**PA 36:5**

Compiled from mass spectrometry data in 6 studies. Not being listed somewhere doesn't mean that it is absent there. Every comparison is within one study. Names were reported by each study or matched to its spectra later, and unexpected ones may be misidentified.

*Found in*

liver (Mus musculus) [2 studies]
leaf (Arabidopsis thaliana) [1 study]
root (Arabidopsis thaliana) [1 study]
blood serum (Homo sapiens) [1 study]
blood plasma (Homo sapiens) [1 study]
umbilical cord blood plasma (Homo sapiens) [1 study]
cord blood plasma (Homo sapiens) [1 study]
cerebral cortex (Mus musculus) [1 study]
skeletal muscle (Mus musculus) [1 study]
CH12 cells (Mus musculus) [1 study]

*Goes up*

aged (112 weeks) vs young (8 weeks), in cerebral cortex of male C57BL/6J mice: 1.7-fold (n=5)